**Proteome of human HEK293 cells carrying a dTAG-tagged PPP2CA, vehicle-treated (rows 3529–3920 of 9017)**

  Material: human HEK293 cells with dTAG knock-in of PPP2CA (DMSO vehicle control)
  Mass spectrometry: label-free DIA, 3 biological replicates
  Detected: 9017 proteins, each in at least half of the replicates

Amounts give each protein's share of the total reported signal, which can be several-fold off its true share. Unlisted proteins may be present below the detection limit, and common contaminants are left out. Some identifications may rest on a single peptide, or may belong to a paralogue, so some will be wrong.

Aldehyde dehydrogenase family 16 member A1 (ALDH16A1): 26 ppm; Nucleolar and spindle-associated protein 1 (NUSAP1): 26 ppm; Retinol dehydrogenase 14 (RDH14): 26 ppm; Methylmalonate-semialdehyde/malonate-semialdehyde dehydrogenase [acylating], mitochondrial (ALDH6A1): 25 ppm; Uncharacterized protein FAM241A (FAM241A): 25 ppm; Tetratricopeptide repeat protein 9C (TTC9C): 25 ppm; Serine/threonine-protein phosphatase 6 regulatory ankyrin repeat subunit C (ANKRD52): 25 ppm; Guanine nucleotide-binding protein subunit alpha-13 (GNA13): 25 ppm; Kelch-like protein 7 (KLHL7): 25 ppm; Serine/threonine-protein phosphatase 4 regulatory subunit 1 (PPP4R1): 25 ppm; Protein C10 (C12orf57): 25 ppm; DISP complex protein LRCH3 (LRCH3): 25 ppm; Cysteine-rich protein 2 (CRIP2): 25 ppm; Ubiquitin-associated domain-containing protein 2 (UBAC2): 25 ppm; Tetratricopeptide repeat protein 27 (TTC27): 25 ppm.
Extended synaptotagmin-2 (ESYT2): 25 ppm; ER membrane protein complex subunit 3 (EMC3): 25 ppm; Transmembrane protein 65 (TMEM65): 25 ppm; Mitochondrial Rho GTPase 1 (RHOT1/RHOT2): 25 ppm; Xyloside xylosyltransferase 1 (XXYLT1): 25 ppm; Cytosolic purine 5'-nucleotidase (NT5C2): 25 ppm; DnaJ homolog subfamily B member 6 (DNAJB6): 25 ppm; FERM domain-containing protein 6 (FRMD6): 25 ppm; 55 kDa erythrocyte membrane protein (MPP1): 25 ppm; Solute carrier family 2, facilitated glucose transporter member 1 (SLC2A1): 25 ppm; Protein AHNAK2 (AHNAK2): 25 ppm; Disks large homolog 1 (DLG1/DLG3): 25 ppm; Protein transport protein Sec24A (SEC24A): 25 ppm; Alpha-galactosidase A (GLA): 25 ppm; Rab GTPase-binding effector protein 1 (RABEP1): 25 ppm.
Solute carrier family 12 member 2 (SLC12A2): 25 ppm; Iron-sulfur cluster transfer protein NUBPL (NUBPL): 25 ppm; ER membrane protein complex subunit 10 (EMC10): 25 ppm; Dual specificity mitogen-activated protein kinase kinase 7 (MAP2K7): 25 ppm; MOB kinase activator 2 (MOB2): 25 ppm; Histone-lysine N-methyltransferase EHMT1 (EHMT1): 25 ppm; Protein THEM6 (THEM6): 25 ppm; Tyrosine-protein phosphatase non-receptor type 23 (PTPN23): 25 ppm; Ras-related protein Rab-22A (RAB22A/RAB31): 25 ppm; PHD finger protein 10 (PHF10): 25 ppm; Dynein axonemal assembly factor 10 (DNAAF10): 25 ppm; 2-oxoglutarate dehydrogenase complex component E1 (OGDH): 25 ppm; Sepiapterin reductase (SPR): 25 ppm; Protein ecdysoneless homolog (ECD): 25 ppm; Splicing factor YJU2 (YJU2): 25 ppm.
Mitochondrial fission 1 protein (FIS1): 25 ppm; Tight junction protein 1 (TJP1): 25 ppm; Biorientation of chromosomes in cell division protein 1-like 1 (BOD1L1): 25 ppm; Zinc finger FYVE domain-containing protein 16 (ZFYVE16): 25 ppm; Cytosolic iron-sulfur assembly component 2B (CIAO2B): 25 ppm; Rab GTPase-activating protein 1 (RABGAP1): 25 ppm; Unconventional myosin-Ie (MYO1E): 25 ppm; Nuclear cap-binding protein subunit 3 (NCBP3): 25 ppm; Mitochondrial antiviral-signaling protein (MAVS): 25 ppm; Ran-binding protein 9 (RANBP9): 25 ppm; Protein FAM114A2 (FAM114A2): 25 ppm; Msx2-interacting protein (SPEN): 25 ppm; Mitochondrial intermediate peptidase (MIPEP): 25 ppm; Leucyl-cystinyl aminopeptidase (LNPEP): 25 ppm; RWD domain-containing protein 1 (RWDD1): 25 ppm.
Autophagy-related protein 2 homolog B (ATG2B): 25 ppm; Partitioning defective 6 homolog beta (PARD6B/PARD6G): 25 ppm; ADP-ribose pyrophosphatase, mitochondrial (NUDT9): 25 ppm; Charged multivesicular body protein 3 (CHMP3): 25 ppm; Protein SCAF11 (SCAF11): 25 ppm; BAG family molecular chaperone regulator 3 (BAG3): 25 ppm; Phosphoenolpyruvate carboxykinase, cytosolic [GTP] (PCK1/PCK2): 25 ppm; ATP-dependent RNA helicase DHX8 (DHX8): 25 ppm; Serine/threonine-protein kinase WNK2 (WNK2/WNK3): 25 ppm; N-acetyltaurine hydrolase (PTER): 25 ppm; Ribosomal RNA-processing protein 7 homolog A (RRP7A): 25 ppm; Exocyst complex component 1 (EXOC1): 25 ppm; 5-cytosine rRNA methyltransferase NSUN4 (NSUN4): 25 ppm; Trafficking protein particle complex subunit 10 (TRAPPC10): 25 ppm; (3R)-3-hydroxyacyl-CoA dehydrogenase (HSD17B8): 25 ppm.
Trans-3-hydroxy-L-proline dehydratase (L3HYPDH): 25 ppm; Centromere-associated protein E (CENPE): 25 ppm; HAUS augmin-like complex subunit 6 (HAUS6): 25 ppm; Transcription initiation factor TFIID subunit 1 (TAF1): 25 ppm; Single-stranded DNA-binding protein 2 (SSBP2/SSBP3/SSBP4): 25 ppm; STING ER exit protein (STEEP1): 25 ppm; Pericentrin (PCNT): 25 ppm; FAD synthase (FLAD1): 25 ppm; Protein max (MAX): 25 ppm; Exopolyphosphatase PRUNE1 (PRUNE1): 25 ppm; Thioredoxin-related transmembrane protein 4 (TMX4): 25 ppm; Ribosomal protein S6 kinase alpha-4 (RPS6KA4/RPS6KA5): 25 ppm; Exocyst complex component 8 (EXOC8): 25 ppm; Persulfide dioxygenase ETHE1, mitochondrial (ETHE1): 25 ppm; Ragulator complex protein LAMTOR4 (LAMTOR4): 25 ppm.
Phosphorylase b kinase gamma catalytic chain, liver/testis isoform (PHKG2): 25 ppm; Probable RNA-binding protein 19 (RBM19): 25 ppm; Mitogen-activated protein kinase 6 (MAPK6): 25 ppm; Autophagy-related protein 16-1 (ATG16L1): 25 ppm; Zinc finger and BTB domain-containing protein 11 (ZBTB11): 25 ppm; Abasic site processing protein HMCES (HMCES): 25 ppm; Vesicle transport protein SEC20 (BNIP1): 25 ppm; Rho GTPase-activating protein 35 (ARHGAP35): 25 ppm; E3 ubiquitin-protein ligase RNF220 (RNF220): 24 ppm; Ubiquitin conjugation factor E4 B (UBE4B): 24 ppm; Protein O-glucosyltransferase 3 (POGLUT3): 24 ppm; RABGAP1L: 24 ppm; HAUS augmin-like complex subunit 5 (HAUS5): 24 ppm; Protein argonaute-1 (AGO1/AGO2/AGO3/…): 24 ppm; Pre-mRNA-splicing factor ATP-dependent RNA helicase PRP16 (DHX38): 24 ppm.
Cytochrome c oxidase subunit 1 (MT-CO1): 24 ppm; Probable RNA-binding protein EIF1AD (EIF1AD): 24 ppm; Zinc finger protein 703 (ZNF703): 24 ppm; NADH-ubiquinone oxidoreductase chain 2 (MT-ND2): 24 ppm; Laminin subunit gamma-1 (LAMC1): 24 ppm; EKC/KEOPS complex subunit TP53RK (TP53RK): 24 ppm; ATP-dependent RNA helicase DDX55 (DDX55): 24 ppm; N-acetylglucosamine-6-phosphate deacetylase (AMDHD2): 24 ppm; Oxysterol-binding protein-related protein 3 (OSBPL3): 24 ppm; Elongation factor-like GTPase 1 (EFL1): 24 ppm; CD63 antigen (CD63): 24 ppm; Pyrroline-5-carboxylate reductase 3 (PYCR3): 24 ppm; Splicing factor, suppressor of white-apricot homolog (SFSWAP): 24 ppm; Zinc finger MYM-type protein 3 (ZMYM3/ZMYM4): 24 ppm; Dual specificity mitogen-activated protein kinase kinase 6 (MAP2K6): 24 ppm.
Translation initiation factor IF-2, mitochondrial (MTIF2): 24 ppm; REST corepressor 1 (RCOR1): 24 ppm; Protein phosphatase EYA3 (EYA3): 24 ppm; Ras-related protein Rap-2b (RAP2B): 24 ppm; TOM1-like protein 1 (TOM1L1): 24 ppm; Zinc finger CCCH domain-containing protein 13 (ZC3H13): 24 ppm; Myc box-dependent-interacting protein 1 (BIN1): 24 ppm; Protein Wiz (WIZ): 24 ppm; YEATS domain-containing protein 4 (YEATS4): 24 ppm; Cyanocobalamin reductase / alkylcobalamin dealkylase (MMACHC): 24 ppm; Nucleobindin-1 (NUCB1): 24 ppm; Actin-related protein 6 (ACTR6): 24 ppm; GDP-fucose protein O-fucosyltransferase 2 (POFUT2): 24 ppm; Syntaxin-8 (STX8): 24 ppm; Tudor domain-containing protein 3 (TDRD3): 24 ppm.
Glycerol kinase (GK): 24 ppm; HEAT repeat-containing protein 5A (HEATR5A): 24 ppm; Receptor-interacting serine/threonine-protein kinase 1 (RIPK1): 24 ppm; Cilia- and flagella-associated protein 298 (CFAP298): 24 ppm; Nuclear exosome regulator NRDE2 (NRDE2): 24 ppm; Peroxisomal membrane protein PMP34 (SLC25A17): 24 ppm; Solute carrier family 12 member 7 (SLC12A7): 24 ppm; Peptide-N(4)-(N-acetyl-beta-glucosaminyl)asparagine amidase (NGLY1): 24 ppm; Cullin-associated NEDD8-dissociated protein 2 (CAND2): 24 ppm; Cysteine and glycine-rich protein 2 (CSRP2): 24 ppm; Plasma membrane calcium-transporting ATPase 4 (ATP2B4): 24 ppm; CD320 antigen (CD320): 24 ppm; TTC37: 24 ppm; Collagen alpha-1(VI) chain (COL6A1): 24 ppm; General transcription factor IIH subunit 2 (GTF2H2/GTF2H2C): 24 ppm.
DNA-directed RNA polymerase I subunit RPA49 (POLR1E): 24 ppm; ADP-ribosylation factor GTPase-activating protein 3 (ARFGAP3): 24 ppm; Protein phosphatase 1 regulatory subunit 12C (PPP1R12C): 24 ppm; Nicotinate phosphoribosyltransferase (NAPRT): 24 ppm; Elongator complex protein 5 (ELP5): 24 ppm; Ubiquitin conjugation factor E4 A (UBE4A): 24 ppm; Charged multivesicular body protein 5 (CHMP5): 24 ppm; Rho-related GTP-binding protein RhoE (RND3): 24 ppm; Huntingtin-interacting protein 1 (HIP1): 24 ppm; Small ribosomal subunit protein bS21m (MRPS21): 24 ppm; SOSS complex subunit C (INIP): 24 ppm; Serine/threonine-protein kinase MARK2 (MARK2): 24 ppm; Glucose 1,6-bisphosphate synthase (PGM2L1): 24 ppm; DNA mismatch repair protein Msh3 (MSH3): 24 ppm; Thiosulfate sulfurtransferase (TST): 24 ppm.
Arf-GAP with GTPase, ANK repeat and PH domain-containing protein 3 (AGAP3): 24 ppm; Autophagy protein 5 (ATG5): 24 ppm; Cyclin-dependent kinase 4 inhibitor C (CDKN2C): 24 ppm; Chromodomain-helicase-DNA-binding protein 6 (CHD6/CHD7/CHD8/…): 24 ppm; Zinc finger protein 280C (ZNF280C): 24 ppm; DNA replication complex GINS protein SLD5 (GINS4): 24 ppm; Autophagy-related protein 9A (ATG9A): 24 ppm; N(6)-adenosine-methyltransferase catalytic subunit METTL3 (METTL3): 24 ppm; Signal transducer and activator of transcription 5B (STAT5B): 24 ppm; Cell division cycle-associated protein 7 (CDCA7): 24 ppm; Plexin-B2 (PLXNB2): 24 ppm; Ras-related protein Rab-4A (RAB4A): 24 ppm; NPC intracellular cholesterol transporter 2 (NPC2): 24 ppm; WASH complex subunit 5 (WASHC5): 24 ppm; Anaphase-promoting complex subunit CDC26 (CDC26): 24 ppm.
Transmembrane protein 242 (TMEM242): 24 ppm; Peroxisomal acyl-coenzyme A oxidase 1 (ACOX1): 24 ppm; Lysine-rich nucleolar protein 1 (KNOP1): 24 ppm; Transmembrane protein 192 (TMEM192): 24 ppm; F-box only protein 3 (FBXO3): 24 ppm; Ashwin (C2orf49): 24 ppm; [Pyruvate dehydrogenase (acetyl-transferring)] kinase isozyme 3, mitochondrial (PDK3): 24 ppm; Large ribosomal subunit protein mL63 (MRPL57): 24 ppm; Armadillo repeat-containing X-linked protein 3 (ARMCX3): 24 ppm; Sin3 histone deacetylase corepressor complex component SDS3 (SUDS3): 24 ppm; Ras-related GTP-binding protein A (RRAGA/RRAGB): 24 ppm; ATP-binding cassette sub-family B member 10, mitochondrial (ABCB10): 24 ppm; BolA-like protein 1 (BOLA1): 24 ppm; Proteasome maturation protein (POMP): 24 ppm; Laminin subunit beta-1 (LAMB1): 24 ppm.
Ras-related C3 botulinum toxin substrate 3 (RAC3): 24 ppm; Integrator complex subunit 7 (INTS7): 23 ppm; RAF proto-oncogene serine/threonine-protein kinase (RAF1): 23 ppm; Histone acetyltransferase p300 (EP300): 23 ppm; Pericentriolar material 1 protein (PCM1): 23 ppm; Mitochondrial genome maintenance exonuclease 1 (MGME1): 23 ppm; Nucleoredoxin (NXN): 23 ppm; Carnosine N-methyltransferase (CARNMT1): 23 ppm; General transcription factor IIH subunit 4 (GTF2H4): 23 ppm; Endonuclease domain-containing 1 protein (ENDOD1): 23 ppm; Syntaxin-binding protein 2 (STXBP2): 23 ppm; THAP domain-containing protein 11 (THAP11): 23 ppm; Centrosomal protein of 78 kDa (CEP78): 23 ppm; Protein BRICK1 (BRK1): 23 ppm; Structural maintenance of chromosomes protein 6 (SMC6): 23 ppm.
Olfactory receptor 4K3 (OR4K3): 23 ppm, found in 2 of 3; Spindlin-1 (SPIN1): 23 ppm; Gamma-enolase (ENO2): 23 ppm; Selenocysteine-specific elongation factor (EEFSEC): 23 ppm; Diphosphoinositol polyphosphate phosphohydrolase 2 (NUDT4): 23 ppm; ATP-binding cassette sub-family C member 4 (ABCC4): 23 ppm; Metalloproteinase inhibitor 3 (TIMP3): 23 ppm; Cytoplasmic 60S subunit biogenesis factor ZNF622 (ZNF622): 23 ppm; Integrator complex subunit 10 (INTS10): 23 ppm; Transcription initiation factor TFIID subunit 2 (TAF2): 23 ppm; Sodium-dependent multivitamin transporter (SLC5A6): 23 ppm; Ankyrin repeat domain-containing protein 39 (ANKRD39): 23 ppm; Ubiquitin carboxyl-terminal hydrolase 22 (USP22): 23 ppm; Phosphatidylinositol 4-phosphate 3-kinase C2 domain-containing subunit alpha (PIK3C2A): 23 ppm; SAFB-like transcription modulator (SLTM): 23 ppm.
Pituitary tumor-transforming gene 1 protein-interacting protein (PTTG1IP): 23 ppm; Oxidation resistance protein 1 (OXR1): 23 ppm; FLYWCH family member 2 (FLYWCH2): 23 ppm; Phosducin-like protein (PDCL): 23 ppm; Granule associated Rac and RHOG effector protein 1 (GARRE1): 23 ppm; Methylsterol monooxygenase 1 (MSMO1): 23 ppm; Actin-binding protein WASF1 (WASF1): 23 ppm; Integrator complex subunit 1 (INTS1): 23 ppm; ADP-ribosylation factor-like protein 6 (ARL6): 23 ppm; A-kinase anchor protein 8 (AKAP8): 23 ppm; E3 ubiquitin-protein ligase HECTD3 (HECTD3): 23 ppm; Interleukin-1 receptor-associated kinase 1 (IRAK1): 23 ppm; RISC-loading complex subunit TARBP2 (TARBP2): 23 ppm; Thiamine-triphosphatase (THTPA): 23 ppm; Ubiquitin carboxyl-terminal hydrolase 19 (USP19): 23 ppm.
Protein phosphatase 1B (PPM1B): 23 ppm; Aryl hydrocarbon receptor nuclear translocator (ARNT): 23 ppm; Succinate-semialdehyde dehydrogenase, mitochondrial (ALDH5A1): 23 ppm; Smad nuclear-interacting protein 1 (SNIP1): 23 ppm; Retinol dehydrogenase 10 (RDH10): 23 ppm; Serine/threonine-protein kinase MRCK alpha (CDC42BPA/CDC42BPB): 23 ppm; MIEF1: 23 ppm; NADH-ubiquinone oxidoreductase chain 3 (MT-ND3): 23 ppm; Ribosomal RNA-processing protein 8 (RRP8): 23 ppm; Tetratricopeptide repeat protein 5 (TTC5): 23 ppm; Translation factor GUF1, mitochondrial (GUF1): 23 ppm; Vacuolar protein sorting-associated protein 72 homolog (VPS72): 23 ppm; E3 ubiquitin-protein ligase UBR1 (UBR1): 23 ppm; Chromodomain-helicase-DNA-binding protein 8 (CHD8): 23 ppm; Grancalcin (GCA): 23 ppm.
Transcription initiation factor IIE subunit beta (GTF2E2): 23 ppm; Neuronal-specific septin-3 (SEPTIN3): 23 ppm; Peptidyl-prolyl cis-trans isomerase-like 3 (PPIL3): 23 ppm; V-type proton ATPase 116 kDa subunit a 1 (ATP6V0A1): 23 ppm; Transcriptional regulator protein Pur-beta (PURB): 23 ppm; Transcription factor Dp-1 (TFDP1): 23 ppm; 4'-phosphopantetheine phosphatase (PANK4): 23 ppm; Short-chain specific acyl-CoA dehydrogenase, mitochondrial (ACADS): 23 ppm; Transcription elongation factor A protein-like 4 (TCEAL4): 23 ppm; Endoribonuclease YbeY (YBEY): 23 ppm; Nucleosome-remodeling factor subunit BPTF (BPTF): 23 ppm; Histone deacetylase 3 (HDAC3): 23 ppm; A-kinase anchor protein 17A (AKAP17A): 23 ppm; Protein FAM78B (FAM78B): 23 ppm; Keratinocyte-associated transmembrane protein 2 (KCT2): 23 ppm.
Zinc finger CCCH domain-containing protein 7A (ZC3H7A): 23 ppm; DNA-directed RNA polymerase III subunit RPC4 (POLR3D): 23 ppm; Methyl-CpG-binding protein 2 (MECP2): 23 ppm; IQ calmodulin-binding motif-containing protein 1 (IQCB1): 23 ppm; Polyribonucleotide 5'-hydroxyl-kinase Clp1 (CLP1): 23 ppm; Protein misato homolog 1 (MSTO1): 23 ppm; RAB34: 23 ppm; Polypeptide N-acetylgalactosaminyltransferase 2 (GALNT2): 23 ppm; Rho-related GTP-binding protein RhoG (RHOG): 23 ppm; Ubiquitin-like protein 5 (UBL5): 23 ppm; Large ribosomal subunit protein eL29 (RPL29): 23 ppm; DNA dC->dU-editing enzyme APOBEC-3C (APOBEC3C): 22 ppm; Exocyst complex component 5 (EXOC5): 22 ppm; Vesicle transport through interaction with t-SNAREs homolog 1B (VTI1B): 22 ppm; Serine/threonine-protein kinase 38 (STK38/STK38L): 22 ppm.
Transmembrane protein 184C (TMEM184C): 22 ppm; DnaJ homolog subfamily B member 4 (DNAJB4): 22 ppm; Separin (ESPL1): 22 ppm; Lysosomal alpha-glucosidase (GAA): 22 ppm; Procathepsin L (CTSL): 22 ppm; Proline-rich protein PRCC (PRCC): 22 ppm; Phosphorylase b kinase regulatory subunit alpha, skeletal muscle isoform (PHKA1): 22 ppm; Cytochrome c oxidase subunit 6A1, mitochondrial (COX6A1): 22 ppm; CCHC-type zinc finger nucleic acid binding protein (CNBP): 22 ppm; Transcription intermediary factor 1-alpha (TRIM24): 22 ppm; Tumor necrosis factor receptor superfamily member 10B (TNFRSF10B): 22 ppm; Porimin (TMEM123): 22 ppm; Beta-1,3-glucosyltransferase (B3GLCT): 22 ppm; Galectin-3-binding protein (LGALS3BP): 22 ppm; Nondiscriminating glutamyl-tRNA synthetase EARS2, mitochondrial (EARS2): 22 ppm.
Myosin phosphatase Rho-interacting protein (MPRIP): 22 ppm; GPI-anchor transamidase component PIGS (PIGS): 22 ppm; Transmembrane protein 223 (TMEM223): 22 ppm; Kinetochore-associated protein 1 (KNTC1): 22 ppm; Large ribosomal subunit protein bL35m (MRPL35): 22 ppm; Protein YIPF5 (YIPF5): 22 ppm; Ras-related protein Rab-2B (RAB2B): 22 ppm; Ubiquitin-like modifier-activating enzyme ATG7 (ATG7): 22 ppm; Non-structural maintenance of chromosomes element 1 homolog (NSMCE1): 22 ppm; Mitofusin-1 (MFN1/MFN2): 22 ppm; Zinc finger protein 706 (ZNF706): 22 ppm; 5'-AMP-activated protein kinase subunit beta-1 (PRKAB1): 22 ppm; Methylcrotonoyl-CoA carboxylase beta chain, mitochondrial (MCCC2): 22 ppm; Anaphase-promoting complex subunit 4 (ANAPC4): 22 ppm; GSK3B-interacting protein (GSKIP): 22 ppm.
E3 ubiquitin-protein transferase MAEA (MAEA): 22 ppm; Pre-mRNA-processing factor 39 (PRPF39): 22 ppm; Ras-related protein Rab-1B (RAB1B): 22 ppm; Pre-mRNA-splicing regulator WTAP (WTAP): 22 ppm; WD repeat-containing protein 54 (WDR54): 22 ppm; Kinesin-like protein KIF23 (KIF23): 22 ppm; Zinc finger protein castor homolog 1 (CASZ1): 22 ppm; Merlin (NF2): 22 ppm; UDP-glucose 4-epimerase (GALE): 22 ppm; Spliceosome-associated protein CWC15 homolog (CWC15): 22 ppm; Ubiquitin carboxyl-terminal hydrolase 16 (USP16): 22 ppm; Cyclin-dependent kinase 2-associated protein 1 (CDK2AP1): 22 ppm; BAR/IMD domain-containing adapter protein 2-like 1 (BAIAP2L1): 22 ppm; Myelin expression factor 2 (MYEF2): 22 ppm; Cell division cycle protein 20 homolog (CDC20): 22 ppm.
Ergosterol biosynthetic protein 28 homolog (ERG28): 22 ppm; BRISC complex subunit Abraxas 2 (ABRAXAS2): 22 ppm; RNA-binding protein 27 (RBM27): 22 ppm; Secretory carrier-associated membrane protein 2 (SCAMP2): 22 ppm; Histone-lysine N-methyltransferase SMYD3 (SMYD3): 22 ppm; Ceramide synthase 6 (CERS6): 22 ppm; Guanine nucleotide-binding protein subunit beta-4 (GNB4): 22 ppm; SLIT-ROBO Rho GTPase-activating protein 2 (SRGAP2): 22 ppm; 2-oxoisovalerate dehydrogenase subunit beta, mitochondrial (BCKDHB): 22 ppm; sn-1-specific diacylglycerol lipase ABHD11 (ABHD11): 22 ppm; Synaptosomal-associated protein 23 (SNAP23): 22 ppm; POU domain, class 2, transcription factor 1 (POU2F1): 22 ppm; Condensin-2 complex subunit G2 (NCAPG2): 22 ppm; Zinc finger ZZ-type and EF-hand domain-containing protein 1 (ZZEF1): 22 ppm; Nitric oxide-associated protein 1 (NOA1): 22 ppm.
Origin recognition complex subunit 6 (ORC6): 22 ppm; Nonsense-mediated mRNA decay factor SMG8 (SMG8): 22 ppm; Transcription initiation factor TFIID subunit 10 (TAF10): 22 ppm; Deoxyribose-phosphate aldolase (DERA): 22 ppm; Splicing factor C9orf78 (C9orf78): 22 ppm; Protein transport protein Sec61 subunit gamma (SEC61G): 22 ppm; Phosphoinositide 3-kinase regulatory subunit 4 (PIK3R4): 22 ppm; Glutathione S-transferase kappa 1 (GSTK1): 22 ppm; A-kinase anchor protein 13 (AKAP13): 22 ppm; TATA-box-binding protein (TBP): 22 ppm; Putative phospholipase B-like 2 (PLBD2): 22 ppm; Unconventional prefoldin RPB5 interactor 1 (URI1): 22 ppm; RING finger protein 214 (RNF214): 22 ppm; BRCA2-interacting transcriptional repressor EMSY (EMSY): 22 ppm; YEATS domain-containing protein 2 (YEATS2): 22 ppm.
Mitochondrial import inner membrane translocase subunit Tim22 (TIMM22): 22 ppm; DNA-directed RNA polymerase II subunit RPB11-a (POLR2J): 22 ppm; ATP-dependent RNA helicase DDX51 (DDX51): 22 ppm; tRNA (adenine(58)-N(1))-methyltransferase non-catalytic subunit TRM6 (TRMT6): 22 ppm; Ribosomal RNA processing protein 36 homolog (RRP36): 22 ppm; Tyrosine-protein phosphatase non-receptor type 13 (PTPN13): 22 ppm; Fumarylacetoacetase (FAH): 22 ppm; Large ribosomal subunit protein bL34m (MRPL34): 22 ppm; Chitinase domain-containing protein 1 (CHID1): 22 ppm; Iron-sulfur cluster assembly enzyme ISCU (ISCU): 22 ppm; Golgi integral membrane protein 4 (GOLIM4): 22 ppm; Dehydrogenase/reductase SDR family member 7B (DHRS7B): 22 ppm; Ral GTPase-activating protein subunit beta (RALGAPB): 22 ppm; Sperm-associated antigen 5 (SPAG5): 22 ppm; Ubiquitin carboxyl-terminal hydrolase 13 (USP13/USP5): 22 ppm.
COMM domain-containing protein 9 (COMMD9): 21 ppm; ATP-dependent translocase ABCB1 (ABCB1): 21 ppm; Thioredoxin-related transmembrane protein 2 (TMX2): 21 ppm; Large ribosomal subunit protein mL42 (MRPL42): 21 ppm; Calmodulin-regulated spectrin-associated protein 3 (CAMSAP3): 21 ppm; Methylglutaconyl-CoA hydratase, mitochondrial (AUH): 21 ppm; DnaJ homolog subfamily C member 13 (DNAJC13): 21 ppm; Protein transport protein Sec24D (SEC24D): 21 ppm; Outer kinetochore KNL1 complex subunit ZWINT (ZWINT): 21 ppm; Serine/threonine-protein kinase VRK3 (VRK3): 21 ppm; Syndetin (VPS50): 21 ppm; COMM domain-containing protein 2 (COMMD2): 21 ppm; Sphingolipid delta(4)-desaturase DES1 (DEGS1): 21 ppm; TP53-regulated inhibitor of apoptosis 1 (TRIAP1): 21 ppm; Outer kinetochore KNL1 complex subunit KNL1 (KNL1): 21 ppm.
ATPase family AAA domain-containing protein 2 (ATAD2/ATAD2B): 21 ppm; 1-acyl-sn-glycerol-3-phosphate acyltransferase delta (AGPAT4): 21 ppm.